## Gallus gallus Transformer 2 alpha homolog (TRA2A)

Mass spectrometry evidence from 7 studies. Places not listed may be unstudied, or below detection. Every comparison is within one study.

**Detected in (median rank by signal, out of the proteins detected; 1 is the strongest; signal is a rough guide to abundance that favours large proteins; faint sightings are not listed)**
- brain  no. 900 of 6300 (1 study)
- liver  no. 1700 of 5300 (1 study)
- DT40 cells  no. 1900 of 5100 (2 studies, 1500 to 2300)
- bursa of Fabricius (Gallus gallus with Reticuloendotheliosis virus)  no. 2000 of 5600 (1 study)
- midbrain  no. 2800 of 5800 (1 study)

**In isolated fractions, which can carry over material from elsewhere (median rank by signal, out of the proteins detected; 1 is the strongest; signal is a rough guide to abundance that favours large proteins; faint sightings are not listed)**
- DT40 cells, chromatin  no. 110 of 4200 (1 study)

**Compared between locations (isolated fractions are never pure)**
- Gallus gallus embryo cells | migrasomes (collagen) vs cell body | 1.8× lower (n=3)
- Gallus gallus embryo cells | migrasomes (trypsin) vs cell body | 2.3× lower (n=2)